**CELE_Y41D4A.6 (Glutamyl-tRNA(Gln) amidotransferase subunit A, mitochondrial), Caenorhabditis elegans [Q95Y25]**

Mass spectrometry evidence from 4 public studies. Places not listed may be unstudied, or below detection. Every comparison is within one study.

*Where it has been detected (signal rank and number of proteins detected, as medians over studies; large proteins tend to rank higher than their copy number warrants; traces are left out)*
* whole body — rank 3000 of 5200 (2 studies, 2900 to 3100)
* young adult — rank 3700 of 5400 (1 study)

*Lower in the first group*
* added Sip1 vs no added chaperone, in insoluble fraction of lysate from non-synchronized hsp-17 deletion Caenorhabditis elegans heated at 37 °C: 1.7x (n=4)